**Zea mays ZEAMMB73_Zm00001d003712 (Abscisic acid stress ripening3)**

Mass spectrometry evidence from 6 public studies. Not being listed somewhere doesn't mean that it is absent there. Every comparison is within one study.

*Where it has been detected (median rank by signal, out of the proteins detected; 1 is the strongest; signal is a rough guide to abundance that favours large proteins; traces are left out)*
• leaf (Zea mays with Bipolaris maydis)  #41 of 680 (1 study)
• root  #600 of 2200 (3 studies, 58 to 1300)
• leaf  #1100 of 1700 (1 study)

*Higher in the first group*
• drought (10 days) vs well-watered, in inbred B73 — RuBisCO-depleted leaf extracts of maize inbred B73 — 3.6x (n=3)

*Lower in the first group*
• water stress vs well-watered — leaves of drought-sensitive popcorn inbred line L61 (Zea mays var. everta) — 2.6x (n=3)